**etf1, Eukaryotic peptide chain release factor subunit 1, Xenopus tropicalis**

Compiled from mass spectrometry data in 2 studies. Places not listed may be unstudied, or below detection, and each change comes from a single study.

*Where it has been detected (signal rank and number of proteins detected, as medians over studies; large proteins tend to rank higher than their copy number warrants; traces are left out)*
• back skin [no. 230 of 2100 (1 study)]
• toe tip with claw [no. 250 of 2100 (1 study)]
• toe tip [no. 570 of 2300 (1 study)]
• embryo [no. 640 of 1900 (1 study)]

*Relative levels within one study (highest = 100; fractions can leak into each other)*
• back skin 100, toe tip with claw 75, toe tip 29

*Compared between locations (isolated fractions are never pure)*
• Xenopus tropicalis; clawless outer toe tips vs back skin: 3.6x lower (n=3)